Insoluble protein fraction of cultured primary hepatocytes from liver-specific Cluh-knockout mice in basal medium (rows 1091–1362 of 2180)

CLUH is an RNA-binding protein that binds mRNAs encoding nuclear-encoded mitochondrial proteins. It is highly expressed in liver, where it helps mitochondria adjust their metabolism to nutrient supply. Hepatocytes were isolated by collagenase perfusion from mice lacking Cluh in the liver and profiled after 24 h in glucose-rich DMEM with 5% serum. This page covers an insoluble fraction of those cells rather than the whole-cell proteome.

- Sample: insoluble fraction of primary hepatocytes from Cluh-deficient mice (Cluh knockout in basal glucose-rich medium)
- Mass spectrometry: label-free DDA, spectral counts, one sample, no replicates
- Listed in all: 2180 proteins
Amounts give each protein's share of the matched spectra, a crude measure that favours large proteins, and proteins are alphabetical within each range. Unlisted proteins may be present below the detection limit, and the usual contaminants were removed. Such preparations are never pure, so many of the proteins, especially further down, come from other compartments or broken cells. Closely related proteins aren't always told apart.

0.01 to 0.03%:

| gene | name | annotated in |
| --- | --- | --- |
| Aars1 | Alanine--tRNA ligase, cytoplasmic | cytoplasm and nucleus |
| Abcb1a | ATP-dependent translocase ABCB1 | cell membrane and apical cell membrane |
| Abcd1 | ATP-binding cassette sub-family D member 1 | peroxisome and mitochondrion |
| Acacb | Acetyl-CoA carboxylase 2 | mitochondrion |
| Acot1 | Acyl-coenzyme A thioesterase 1 | cytoplasm and cytosol |
| Acox3 | Peroxisomal acyl-coenzyme A oxidase 3 | peroxisome |
| Ahnak | AHNAK nucleoprotein |  |
| Aimp1 | Aminoacyl tRNA synthase complex-interacting multifunctional protein 1 | nucleus and cytoplasm |
| Akr1c13 | Aldo-keto reductase family 1 member C13 |  |
| Akr1c19 | Aldo-keto reductase family 1, member C19 |  |
| Aldh1a7 | Aldehyde dehydrogenase, cytosolic 1 | cytoplasm |
| Alg5 | Dolichyl-phosphate beta-glucosyltransferase | endoplasmic reticulum |
| Anp32a | Acidic leucine-rich nuclear phosphoprotein 32 family member A | nucleus and cytoplasm |
| Apcs | Serum amyloid P-component | secreted |
| Arpc4 | Actin-related protein 2/3 complex subunit 4 | cytoplasm and cytoskeleton |
| Asah1 | Acid ceramidase | lysosome and secreted |
| Atp6v1a | V-type proton ATPase catalytic subunit A | cytoplasm and cytosol |
| Atp6v1c1 | V-type proton ATPase subunit C 1 | cytoplasmic vesicle and secretory vesicle |
| Atp6v1e1 | V-type proton ATPase subunit E 1 | apical cell membrane and cytoplasmic vesicle |
| Atp6v1h | V-type proton ATPase subunit H | cytoplasmic vesicle and clathrin-coated vesicle membrane |
| Auh | Methylglutaconyl-CoA hydratase, mitochondrial | mitochondrion |
| Aup1 | Lipid droplet-regulating VLDL assembly factor AUP1 | endoplasmic reticulum and lipid droplet |
| Azgp1 | Zinc-alpha-2-glycoprotein | secreted |
| Bclaf1 | Bcl-2-associated transcription factor 1 | cytoplasm and nucleus |
| Bcs1l | Mitochondrial chaperone BCS1 | mitochondrion |
| Bnip1 | Vesicle transport protein SEC20 | endoplasmic reticulum and mitochondrion |
| Bpnt2 | Golgi-resident adenosine 3',5'-bisphosphate 3'-phosphatase | Golgi |
| Bst2 | Bone marrow stromal antigen 2 | Golgi and cell membrane |
| Btd | Biotinidase | secreted and extracellular space |
| Ca5a | Carbonic anhydrase 5A, mitochondrial | mitochondrion |
| Cand1 | Cullin-associated NEDD8-dissociated protein 1 | cytoplasm and nucleus |
| Caprin1 | Caprin-1 | cytoplasm and cytoplasmic ribonucleoprotein granule |
| Cct7 | T-complex protein 1 subunit eta | cytoplasm |
| Cdc5l | Cell division cycle 5-like protein | nucleus and cytoplasm |
| Cdk5rap3 | CDK5 regulatory subunit-associated protein 3 | endoplasmic reticulum and cytoplasm |
| Cdkn2aip | CDKN2A-interacting protein | nucleus and nucleoplasm |
| Ceacam1 | Cell adhesion molecule CEACAM1 | cell membrane and lateral cell membrane |
| Chd4 | Chromodomain-helicase-DNA-binding protein 4 | nucleus and cytoplasm |
| Cisd2 | CDGSH iron-sulfur domain-containing protein 2 | endoplasmic reticulum and mitochondrion |
| Clcc1 | Chloride channel CLIC-like protein 1 | endoplasmic reticulum |
| Clpb | Mitochondrial disaggregase | mitochondrion |
| Clptm1 | Putative lipid scramblase CLPTM1 | membrane |
| Cmas | N-acylneuraminate cytidylyltransferase | nucleus |
| Cndp2 | Cytosolic non-specific dipeptidase | cytoplasm |
| Coa3 | Cytochrome c oxidase assembly factor 3 homolog, mitochondrial | mitochondrion |
| Coa6 | Cytochrome c oxidase assembly factor 6 homolog | mitochondrion |
| Copb2 | Coatomer subunit beta' | cytoplasm and cytosol |
| Coq3 | Ubiquinone biosynthesis O-methyltransferase, mitochondrial | mitochondrion |
| Coq6 | Ubiquinone biosynthesis monooxygenase COQ6, mitochondrial | mitochondrion and Golgi |
| Cox7a2 | Cytochrome c oxidase subunit 7A2, mitochondrial | mitochondrion |
| Creld2 | Protein disulfide isomerase Creld2 | endoplasmic reticulum |
| Cstb | Cystatin-B | cytoplasm |
| Ctnnb1 | Catenin beta-1 | cytoplasm and nucleus |
| Ctnnd1 | Catenin delta-1 | cell junction and adherens junction |
| Cxadr | Coxsackievirus and adenovirus receptor homolog | cell membrane and basolateral cell membrane |
| Cyp20a1 | Cytochrome P450 20A1 | membrane |
| Cyp2a22 | Cytochrome P450 |  |
| Cyp2b9 | Cytochrome P450 2B9 | endoplasmic reticulum and microsome membrane |
| Cyp4a10 | Cytochrome P450 4A10 | endoplasmic reticulum and microsome membrane |
| Cyp4f13 | Cytochrome P450, family 4, subfamily f, polypeptide 13 |  |
| Dcakd | Dephospho-CoA kinase domain-containing protein |  |
| Dcxr | L-xylulose reductase | membrane and apical cell membrane |
| Ddah1 | N(G),N(G)-dimethylarginine dimethylaminohydrolase 1 |  |
| Ddrgk1 | DDRGK domain-containing protein 1 | endoplasmic reticulum |
| Ddx39b | Spliceosome RNA helicase Ddx39b | nucleus and cytoplasm |
| Diablo | Diablo IAP-binding mitochondrial protein | mitochondrion and cytoplasm |
| Dnaja3 | DnaJ homolog subfamily A member 3, mitochondrial | mitochondrion and cytoplasm |
| Dnajc25 | DnaJ homolog subfamily C member 25 | membrane |
| Ebp | 3-beta-hydroxysteroid-Delta(8),Delta(7)-isomerase | endoplasmic reticulum and nucleus |
| Eef1b | Elongation factor 1-beta |  |
| Eef1d | Elongation factor 1-delta | nucleus |
| Eif1a | Eukaryotic translation initiation factor 1A | cytoplasm |
| Eif3b | Eukaryotic translation initiation factor 3 subunit B | cytoplasm and stress granule |
| Eif3g | Eukaryotic translation initiation factor 3 subunit G | cytoplasm and nucleus |
| Eif3h | Eukaryotic translation initiation factor 3 subunit H | cytoplasm |
| Eif5b | Eukaryotic translation initiation factor 5B | cytoplasm |
| Emc7 | Endoplasmic reticulum membrane protein complex subunit 7 | endoplasmic reticulum |
| Erc1 | ELKS/Rab6-interacting/CAST family member 1 | cytoplasm and cytoskeleton |
| Ergic1 | Endoplasmic reticulum-Golgi intermediate compartment protein 1 | endoplasmic reticulum and Golgi |
| Erlec1 | Endoplasmic reticulum lectin 1 | endoplasmic reticulum |
| Etfrf1 | Electron transfer flavoprotein regulatory factor 1 | mitochondrion |
| F10 | Coagulation factor X | secreted |
| Fabp5 | Fatty acid-binding protein 5 | cytoplasm and nucleus |
| Fads1 | Acyl-CoA (8-3)-desaturase | endoplasmic reticulum and mitochondrion |
| Fads2 | Acyl-CoA 6-desaturase | endoplasmic reticulum |
| Fam234a | Protein FAM234A | membrane |
| Farsa | Phenylalanine--tRNA ligase alpha subunit | cytoplasm |
| Fkbp4 | Peptidyl-prolyl cis-trans isomerase FKBP4 | cytoplasm and cytosol |
| Flna | Filamin-A | cytoplasm and cell cortex |
| Fmo4 | Dimethylaniline monooxygenase [N-oxide-forming] 4 | microsome membrane and endoplasmic reticulum |
| Fndc3a | Fibronectin type-III domain-containing protein 3A | Golgi |
| Gars1 | Glycine--tRNA ligase | cytoplasm and mitochondrion |
| Gba1 | Lysosomal acid glucosylceramidase | lysosome |
| Gckr | Glucokinase regulatory protein | cytoplasm and nucleus |
| Gclm | Glutamate--cysteine ligase regulatory subunit |  |
| Gcsh | Glycine cleavage system H protein, mitochondrial | mitochondrion |
| Gm2a | Ganglioside GM2 activator | lysosome |
| Gpd1l | Glycerol-3-phosphate dehydrogenase 1-like protein | cytoplasm |
| Gpx4 | Phospholipid hydroperoxide glutathione peroxidase GPX4 | mitochondrion and cytoplasm |
| Gstm2 | Glutathione S-transferase Mu 2 | cytoplasm |
| Gstt3 | Glutathione S-transferase theta-3 | cytoplasm |
| H1-4 | Histone H1.4 | nucleus and chromosome |
| H2-Q10 | H-2 class I histocompatibility antigen, Q10 alpha chain | membrane |
| H4c1 | Histone H4 | nucleus and chromosome |
| Hint1 | Adenosine 5'-monophosphoramidase HINT1 | cytoplasm and nucleus |
| Hist2h2aa1 | Histone H2A type 2-A | nucleus and chromosome |
| Hmgb1 | High mobility group protein B1 | nucleus and cytoplasm |
| Hmgcs1 | Hydroxymethylglutaryl-CoA synthase, cytoplasmic | cytoplasm |
| Hnrnpa0 | Heterogeneous nuclear ribonucleoprotein A0 | nucleus |
| Hnrnph2 | Heterogeneous nuclear ribonucleoprotein H2 | nucleus and nucleoplasm |
| Hnrnpr | Heterogeneous nuclear ribonucleoprotein Q |  |
| Hsd3b7 | 3 beta-hydroxysteroid dehydrogenase type 7 | endoplasmic reticulum |
| Hspa13 | Heat shock 70 kDa protein 13 | microsome and endoplasmic reticulum |
| Hspb1 | Heat shock protein beta-1 | cytoplasm and nucleus |
| Icam1 | Intercellular adhesion molecule 1 | membrane |
| Ifi27l2b | Interferon alpha-inducible protein 27-like protein 2B | mitochondrion |
| Ipo5 | Importin-5 | cytoplasm and nucleus |
| Irgm2 | Immunity-related GTPase family M protein 2 | cytoplasmic vesicle membrane and Golgi |
| Iscu | Iron-sulfur cluster assembly enzyme ISCU | mitochondrion |
| Itga1 | Integrin alpha-1 | membrane |
| Itih2 | Inter-alpha-trypsin inhibitor heavy chain H2 | secreted |
| Itih4 | Inter alpha-trypsin inhibitor, heavy chain 4 | secreted |
| Kgd4 | Alpha-ketoglutarate dehydrogenase component 4 | mitochondrion |
| Khsrp | Far upstream element-binding protein 2 | nucleus and cytoplasm |
| Lamp1 | Lysosome-associated membrane glycoprotein 1 | lysosome and endosome membrane |
| Lamtor3 | Ragulator complex protein LAMTOR3 | late endosome membrane |
| Lars1 | Leucine--tRNA ligase, cytoplasmic | cytoplasm |
| Lasp1 | LIM and SH3 domain protein 1 | cytoplasm and cell cortex |
| Ldah | Lipid droplet-associated hydrolase | lipid droplet and endoplasmic reticulum |
| Ldlr | Low-density lipoprotein receptor | cell membrane and membrane |
| Lgmn | Legumain | lysosome |
| Lin7a | Protein lin-7 homolog A | cell membrane and basolateral cell membrane |
| Lyn | Tyrosine-protein kinase Lyn | cell membrane and nucleus |
| Lyrm4 | LYR motif-containing protein 4 | mitochondrion and nucleus |
| Macrod1 | ADP-ribose glycohydrolase MACROD1 | nucleus |
| Mad1l1 | Mitotic spindle assembly checkpoint protein MAD1 | nucleus and chromosome |
| Man2b2 | Epididymis-specific alpha-mannosidase | secreted |
| Manba | Beta-mannosidase | lysosome |
| Mavs | Mitochondrial antiviral-signaling protein | mitochondrion and peroxisome |
| Mbl2 | Mannose-binding protein C | secreted |
| Mmab | Corrinoid adenosyltransferase MMAB | mitochondrion |
| Mrpl13 | Large ribosomal subunit protein uL13m | mitochondrion |
| Mrpl14 | Large ribosomal subunit protein uL14m | mitochondrion |
| Mrpl16 | Large ribosomal subunit protein uL16m | mitochondrion |
| Mrpl27 | Large ribosomal subunit protein bL27m | mitochondrion |
| Mrpl30 | Large ribosomal subunit protein uL30m | mitochondrion |
| Mrpl33 | Large ribosomal subunit protein bL33m | mitochondrion |
| Mrpl37 | Large ribosomal subunit protein mL37 | mitochondrion |
| Mrpl40 | Large ribosomal subunit protein mL40 | mitochondrion |
| Mrpl46 | Large ribosomal subunit protein mL46 | mitochondrion |
| Mrpl47 | Large ribosomal subunit protein uL29m | mitochondrion |
| Mrps10 | Small ribosomal subunit protein uS10m | mitochondrion |
| Mrps25 | Small ribosomal subunit protein mS25 | mitochondrion |
| Mrps26 | Small ribosomal subunit protein mS26 | mitochondrion |
| Mrps28 | Small ribosomal subunit protein bS1m | mitochondrion |
| Mthfs | 5-formyltetrahydrofolate cyclo-ligase | cytoplasm |
| Myo18a | Unconventional myosin-XVIIIa | Golgi and cytoplasm |
| Nbas | Neuroblastoma amplified sequence |  |
| Ndufa11 | NADH dehydrogenase [ubiquinone] 1 alpha subcomplex subunit 11 | mitochondrion |
| Ndufa2 | NADH dehydrogenase [ubiquinone] 1 alpha subcomplex subunit 2 | mitochondrion |
| Ndufa4 | Cytochrome c oxidase subunit NDUFA4 | mitochondrion |
| Ndufa5 | NADH dehydrogenase [ubiquinone] 1 alpha subcomplex subunit 5 | mitochondrion |
| Ndufb11 | NADH dehydrogenase [ubiquinone] 1 beta subcomplex subunit 11, mitochondrial | mitochondrion |
| Ndufb5 | NADH dehydrogenase [ubiquinone] 1 beta subcomplex subunit 5, mitochondrial | mitochondrion |
| Ndufb8 | NADH dehydrogenase [ubiquinone] 1 beta subcomplex subunit 8, mitochondrial | mitochondrion |
| Ndufs4 | NADH dehydrogenase [ubiquinone] iron-sulfur protein 4, mitochondrial | mitochondrion |
| Ndufs7 | NADH dehydrogenase [ubiquinone] iron-sulfur protein 7, mitochondrial | mitochondrion |
| Nlrx1 | NLR family member X1 | mitochondrion |
| Nop16 | Nucleolar protein 16 | nucleus and nucleolus |
| Npc2 | NPC intracellular cholesterol transporter 2 | secreted and endoplasmic reticulum |
| Nptn | Neuroplastin | cell membrane and postsynaptic density |
| Nqo2 | Ribosyldihydronicotinamide dehydrogenase [quinone] | cytoplasm |
| Oxa1l | Mitochondrial inner membrane protein OXA1L | mitochondrion |
| Oxsm | 3-oxoacyl-[acyl-carrier-protein] synthase, mitochondrial | mitochondrion |
| Pah | Phenylalanine-4-hydroxylase |  |
| Pbld2 | Phenazine biosynthesis-like domain-containing protein 2 |  |
| Pcbp1 | Poly(rC)-binding protein 1 | nucleus and cytoplasm |
| Pdhx | Pyruvate dehydrogenase protein X component, mitochondrial | mitochondrion |
| Pdk1 | [Pyruvate dehydrogenase (acetyl-transferring)] kinase isozyme 1, mitochondrial | mitochondrion |
| Pex11a | Peroxisomal membrane protein 11A | peroxisome |
| Pgam1 | Phosphoglycerate mutase 1 |  |
| Plbd1 | Phospholipase B-like 1 | lysosome |
| Plbd2 | Putative phospholipase B-like 2 | lysosome |
| Plin3 | Perilipin-3 | lipid droplet and endosome membrane |
| Pmpcb | Mitochondrial-processing peptidase subunit beta | mitochondrion |
| Pnpla8 | Calcium-independent phospholipase A2-gamma | endoplasmic reticulum and mitochondrion |
| Prkar2a | cAMP-dependent protein kinase type II-alpha regulatory subunit | cytoplasm and cell membrane |
| Prpf6 | Pre-mRNA-processing factor 6 | nucleus and nucleoplasm |
| Prpf8 | Pre-mRNA-processing-splicing factor 8 | nucleus |
| Psip1 | PC4 and SFRS1-interacting protein | nucleus |
| Psma6 | Proteasome subunit alpha type-6 | cytoplasm and nucleus |
| Psmb1 | Proteasome subunit beta type-1 | cytoplasm and nucleus |
| Psmc1 | 26S proteasome regulatory subunit 4 | cytoplasm and nucleus |
| Psmc6 | 26S proteasome regulatory subunit 10B | cytoplasm and nucleus |
| Psmd6 | 26S proteasome non-ATPase regulatory subunit 6 |  |
| Psmd8 | 26S proteasome non-ATPase regulatory subunit 8 |  |
| Psme2 | Proteasome activator complex subunit 2 |  |
| Rab2a | Ras-related protein Rab-2A | endoplasmic reticulum and melanosome |
| Rab5b | Ras-related protein Rab-5B | cell membrane and early endosome membrane |
| Rab8a | Ras-related protein Rab-8A | cell membrane and Golgi |
| Rala | Ras-related protein Ral-A | cell membrane and cleavage furrow |
| Raly | RNA-binding protein Raly | nucleus |
| Rbm14 | RNA-binding protein 14 | nucleus and nucleolus |
| Rdh14 | Retinol dehydrogenase 14 |  |
| Reep3 | Receptor expression-enhancing protein 3 | endoplasmic reticulum |
| Rexo2 | Oligoribonuclease, mitochondrial | mitochondrion and cytoplasm |
| Rhoa | Transforming protein RhoA | cell membrane and cytoplasm |
| Rhob | Rho-related GTP-binding protein RhoB | late endosome membrane and cell membrane |
| Rhot1 | Mitochondrial Rho GTPase 1 | mitochondrion |
| Rnaset2b | Ribonuclease T2-B | secreted and lysosome |
| Rnf213 | E3 ubiquitin-protein ligase RNF213 | cytoplasm and cytosol |
| Rpl29 | Large ribosomal subunit protein eL29 | cytoplasm |
| Rpl34 | Large ribosomal subunit protein eL34 | cytoplasm and cytosol |
| Rpl35 | Large ribosomal subunit protein uL29 | cytoplasm |
| Rps15a | Small ribosomal subunit protein uS8 | cytoplasm and nucleus |
| Rps23 | Small ribosomal subunit protein uS12 | cytoplasm and cytosol |
| Rps25 | Small ribosomal subunit protein eS25 | cytoplasm |
| Rps26 | Small ribosomal subunit protein eS26 | cytoplasm and cytosol |
| Rras | Ras-related protein R-Ras | cell membrane |
| Rtn3 | Reticulon-3 | endoplasmic reticulum and Golgi |
| S100a10 | Protein S100-A10 |  |
| Saa1 | Serum amyloid A-1 protein | secreted |
| Samm50 | Sorting and assembly machinery component 50 homolog | mitochondrion and cytoplasm |
| Sar1b | Small COPII coat GTPase SAR1B | endoplasmic reticulum and Golgi |
| Scamp1 | Secretory carrier-associated membrane protein 1 | Golgi and recycling endosome membrane |
| Sdf4 | 45 kDa calcium-binding protein | Golgi |
| Sdhc | Succinate dehydrogenase cytochrome b560 subunit, mitochondrial | mitochondrion |
| Sec11a | Signal peptidase complex catalytic subunit SEC11A | endoplasmic reticulum |
| Sec13 | Protein SEC13 homolog | cytoplasmic vesicle and copii-coated vesicle membrane |
| Sec61a1 | Protein transport protein Sec61 subunit alpha isoform 1 | endoplasmic reticulum |
| Sec61b | Protein transport protein Sec61 subunit beta | endoplasmic reticulum |
| Septin7 | Septin-7 | cytoplasm and chromosome |
| Serhl | Serine hydrolase-like protein | cytoplasm and perinuclear region |
| Serpina1b | Alpha-1-antitrypsin 1-2 | secreted |
| Serping1 | Plasma protease C1 inhibitor | secreted |
| Sf3b1 | Splicing factor 3B subunit 1 | nucleus |
| Sfxn5 | Sideroflexin-5 | mitochondrion |
| Skp1 | S-phase kinase-associated protein 1 |  |
| Slc12a7 | Solute carrier family 12 member 7 | cell membrane |
| Slc22a26 | Solute carrier family 22 (organic cation transporter), member 26 |  |
| Slc25a23 | Mitochondrial adenyl nucleotide antiporter SLC25A23 | mitochondrion |
| Slc2a2 | Solute carrier family 2, facilitated glucose transporter member 2 | cell membrane |
| Slc35d1 | Nucleotide sugar transporter SLC35D1 | endoplasmic reticulum |
| Snrpd2 | Small nuclear ribonucleoprotein Sm D2 | cytoplasm and cytosol |
| Snu13 | NHP2-like protein 1 | nucleus and nucleolus |
| Spryd4 | SPRY domain-containing protein 4 |  |
| Sqle | Squalene monooxygenase | microsome membrane and endoplasmic reticulum |
| Sqstm1 | Sequestosome-1 | cytoplasmic vesicle and autophagosome |
| Srrm2 | Serine/arginine repetitive matrix protein 2 | nucleus |
| Srsf1 | Serine/arginine-rich splicing factor 1 | cytoplasm and nucleus |
| Srsf5 | Serine/arginine-rich splicing factor 5 | nucleus |
| Ssb | Lupus La protein homolog | nucleus |
| Stx4 | Syntaxin-4 | cell membrane and cell projection |
| Stxbp3 | Syntaxin-binding protein 3 | cytoplasm and cytosol |
| Sub1 | Activated RNA polymerase II transcriptional coactivator p15 | nucleus |
| Svil | Supervillin | cell membrane and cytoplasm |
| Them4 | Acyl-coenzyme A thioesterase THEM4 | cell membrane and cell projection |
| Timm50 | Mitochondrial import inner membrane translocase subunit TIM50 | mitochondrion |
| Tm9sf2 | Transmembrane 9 superfamily member 2 | endosome membrane and Golgi |
| Tmco1 | Calcium load-activated calcium channel | endoplasmic reticulum and Golgi |
| Tomm40 | Mitochondrial import receptor subunit TOM40 homolog | mitochondrion |
| Tpm4 | Tropomyosin alpha-4 chain | cytoplasm and cytoskeleton |
| Tpt1 | Translationally-controlled tumor protein | cytoplasm |
| Tuba4a | Tubulin alpha-4A chain | cytoplasm and cytoskeleton |
| Txnl1 | Thioredoxin-like protein 1 | cytoplasm and nucleus |
| Txnrd1 | Thioredoxin reductase 1, cytoplasmic | cytoplasm |
| Ubtf | Nucleolar transcription factor 1 | nucleus and nucleolus |
| Ubxn4 | UBX domain-containing protein 4 | endoplasmic reticulum and nucleus |
| Ugt1a6b | UDP-glucuronosyltransferase |  |
| Vtn | Vitronectin | secreted and extracellular space |
| Wdr1 | WD repeat-containing protein 1 | cytoplasm and cytoskeleton |
| Ywhah | 14-3-3 protein eta | cytoplasm |